## Nckap1l NCK associated protein 1 like in Rattus norvegicus

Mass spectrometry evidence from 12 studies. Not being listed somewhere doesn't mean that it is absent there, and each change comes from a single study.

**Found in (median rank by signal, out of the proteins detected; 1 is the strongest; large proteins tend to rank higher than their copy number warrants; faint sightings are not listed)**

* thymus | rank 680 of 3800 (1 study)
* biotube graft | rank 550 of 1600 (1 study)
* NR8383 cells | rank 1100 of 6000 (1 study)
* bone marrow mesenchymal stromal cells | rank 2800 of 7300 (1 study)
* spinal cord | rank 3100 of 6900 (2 studies, 2500 to 3700)
* frontal cortex | rank 3600 of 6700 (1 study)
* heart | rank 4400 of 6700 (1 study)
* neurointermediate lobe of pituitary | rank 5400 of 7800 (1 study)

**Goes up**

* NHE6 knockout vs wild type — hippocampus of 8.5-month-old male rats — 1.5x (n=7)
* 3 h after oleic acid vs before treatment — lung tissue of rats — 1.6x (n=3)

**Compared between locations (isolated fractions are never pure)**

* defect callus with scaffold vs contralateral bone, diabetic rats, 21 days — femoral bone tissue of rats — 1.4x lower (n=4)